nrdA, Ribonucleoside-diphosphate reductase 1 subunit alpha in Escherichia coli

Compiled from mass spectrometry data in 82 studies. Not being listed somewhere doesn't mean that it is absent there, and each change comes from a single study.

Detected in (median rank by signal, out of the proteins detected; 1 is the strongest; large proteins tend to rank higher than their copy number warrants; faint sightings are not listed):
• cultured cells (Escherichia coli with Escherichia virus T7): no. 140 of 2700 (1 study)
• cultured cells (Escherichia coli with Piromyces finnis): no. 260 of 1600 (1 study)
• cultured cells (Escherichia coli with Escherichia phage hildybeyeler): no. 350 of 2400 (1 study)
• cultured cells: no. 290 of 1600 (67 studies, middle half 200 to 390)
• biofilm: no. 360 of 2100 (2 studies, 340 to 380)
• adhered cells: no. 310 of 1000 (1 study)
• SNU-C5 cells (Homo sapiens with Escherichia coli): no. 4500 of 9100 (1 study)

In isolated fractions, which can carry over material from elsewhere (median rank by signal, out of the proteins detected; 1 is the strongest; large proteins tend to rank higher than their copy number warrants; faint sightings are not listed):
• cultured cells, membrane vesicles, gradient fraction 8: no. 49 of 2000 (1 study)
• cultured cells, membrane vesicles, gradient fraction 7: no. 64 of 2000 (1 study)
• cultured cells, membrane vesicles: no. 57 of 1500 (1 study)
• cultured cells, membrane vesicles, gradient fraction 10: no. 58 of 1100 (1 study)
• culture medium (Escherichia phage lambda with Escherichia coli): no. 83 of 1500 (1 study)
• cultured cells, membrane vesicles, gradient fraction 6: no. 100 of 2000 (1 study)
• cultured cells, membrane vesicles, gradient fraction 11: no. 110 of 1900 (1 study)
• cultured cells, membranes: no. 110 of 2000 (1 study)
• cultured cells, membrane vesicles, gradient fraction 5: no. 160 of 2000 (1 study)
• cultured cells, 30S ribosomal particles: no. 120 of 1000 (1 study)
• cultured cells, 20S particles: no. 140 of 1100 (1 study)
• cultured cells, membrane vesicles, gradient fraction 4: no. 200 of 2000 (1 study)
• cultured cells, soluble fraction: no. 220 of 2100 (1 study)
• cultured cells, OOPS interphase: no. 160 of 1100 (1 study)
• cultured cells, membrane vesicles, gradient fraction 3: no. 200 of 1600 (1 study)
• cultured cells, protein aggregates: no. 250 of 2400 (1 study)
• cultured cells, inclusion bodies: no. 180 of 1100 (1 study)
• cultured cells, 40S particles: no. 240 of 1000 (1 study)
• cultured cells, Tris-soluble fraction: no. 230 of 830 (1 study)
• cultured cells, 50S ribosomal particles: no. 230 of 860 (1 study)
• cultured cells, soluble high molecular weight fraction: no. 350 of 1800 (1 study)

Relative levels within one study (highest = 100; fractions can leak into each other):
• fractions of cultured cells: membrane vesicles, gradient fraction 8 100, membrane vesicles 91, membrane vesicles, gradient fraction 7 81, membrane vesicles, gradient fraction 10 73, down to membrane vesicles, gradient fraction 3 42
• fractions of cultured cells: Tris-soluble fraction 100

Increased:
• Escherichia coli K-12 cells | editing-deficient IleRS vs wild-type IleRS, both with clpB deletion and norvaline added | 1.6× (n=4)
• uropathogenic Escherichia coli CFT073 cells grown in MOPS glucose minimal medium | aerobic vs anaerobic growth, wild type | 2.6× (n=3)
• Escherichia coli K-12 MG1655 cells grown in MOPS glucose minimal medium | aerobic vs anaerobic growth, wild type | 4.4× (n=3)
• Escherichia coli K-12 cells growing in LB | 45 min outgrowth vs stationary phase (0 min) | 5× (n=2)
• Escherichia coli K-12 cells growing in LB | 90 min outgrowth vs stationary phase (0 min) | 3.6× (n=2)
• Escherichia coli K-12 MG1655 cells grown in Gutnick minimal medium and nitrogen-starved for 24 h | hfq deletion vs wild type | 1.4× (n=3)
• Escherichia coli ATCC 25922 grown to early stationary phase in Mueller-Hinton broth | nitroxoline-resistant mutant M7 vs wild type | 1.7× (n=4)
• Escherichia coli K-12 MG1655 cultures | 5x rnpA49 amplification vs rnpA49 parent, both at 40 C | 1.4× (n=2)
• Escherichia coli ATCC 25922 cultures in LB medium | recA deletion vs wild type, both treated with ciprofloxacin | 1.6× (n=6)
• Escherichia coli clinical isolate FI14 cultures in LB medium | recA deletion vs wild type, both treated with ciprofloxacin | 1.9× (n=6)
• Escherichia coli BW25113 cells grown anaerobically in LB with nitrate | 2,2'-dipyridyl (iron chelation) vs no chelator, in tusA deletion | 1.7× (n=3)
• formatotrophic engineered Escherichia coli strains carrying a mevalonate pathway plasmid, grown on formate and glucose | K4M-derived strains (cnFDH) vs K4e parent (psFDH), during mevalonate production | 1.7× (n=4)
• Escherichia coli ATCC 25922 cells grown in LB to early stationary phase | corramycin (0.125x MIC) vs DMSO | 1.7× (n=4)
• engineered formatotrophic Escherichia coli K4 strains carrying the mevalonate pathway plasmid | K4M* strain vs K4e parental strain, during mevalonate production | 1.6× (n=4)
• engineered formatotrophic Escherichia coli K4 strains carrying the mevalonate pathway plasmid | evolved K4Me1 vs K4e parental strain, during mevalonate production | 2× (n=4)
• engineered formatotrophic Escherichia coli K4 strains | evolved K4Me2 vs K4e parental strain | 1.5× (n=3)
• Escherichia coli cells grown in M9 minimal medium | glucose plus casamino acids vs glucose only, strain LY177 | 1.6× (n=3)
• engineered E. coli strain MX203 cultures | 0.5 mM IPTG vs no IPTG, phaB plasmid | 1.7× (n=3)
• human SNU-C5 colorectal cancer cells | EPEC-0 infection (2 h) vs uninfected | 13× (n=2)
• human SNU-C5 colorectal cancer cells | EPEC-1 TirAA infection (2 h) vs uninfected | 72× (n=2)

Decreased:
• Escherichia coli K-12 DH5α cells grown in M9LB medium | early stationary phase vs exponential phase | 1.4× (n=3)
• OOPS interphase (protein-RNA adducts) from UV-cross-linked Escherichia coli K-12 DH5α cells grown in M9LB medium | early stationary phase vs exponential phase | 1.3× (n=3)
• Escherichia coli K-12 MG1655 cells grown in Gutnick minimal medium and nitrogen-starved for 24 h | sdsR deletion vs wild type | 2.2× (n=3)
• Escherichia coli ATCC 25922 grown to early stationary phase in Mueller-Hinton broth | nitroxoline-resistant mutant M10 vs wild type | 2× (n=4)

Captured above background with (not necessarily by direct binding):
• probe-labelled proteins enriched from live Escherichia coli K12 ΔpdxJ cells | PL4 probe enrichment vs DMSO | 3.3× (n=3)
• probe-labelled proteins enriched from live Escherichia coli K12 ΔpdxJ cells | PL5 probe enrichment vs DMSO | 28× (n=3)
• probe-labelled proteins enriched from live Escherichia coli K12 ΔpdxJ cells | PL6 probe enrichment vs DMSO | 3.5× (n=3)
• probe-labelled proteins enriched from live Escherichia coli K12 ΔpdxJ cells | PL7 probe enrichment vs DMSO | 4.8× (n=3)
• probe-labelled proteins enriched from live Escherichia coli K12 ΔpdxJ cells | PL8 probe enrichment vs DMSO | 11× (n=3)
• photoaffinity probe streptavidin pull-downs from Escherichia coli K-12 lysate | phosphohistidine analog probe pull-down vs methyl control probe pull-down | 3.3× (n=3)

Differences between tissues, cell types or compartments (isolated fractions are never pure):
• Escherichia coli K-12 MG1655 cells grown in LB to early stationary phase | Tris/Triton X-100-soluble fraction vs Tris-soluble fraction | quantified only in Tris-soluble (n=3)
• Escherichia coli cultured cells | outer membrane vesicles vs parent whole bacteria | 18× higher (n=3)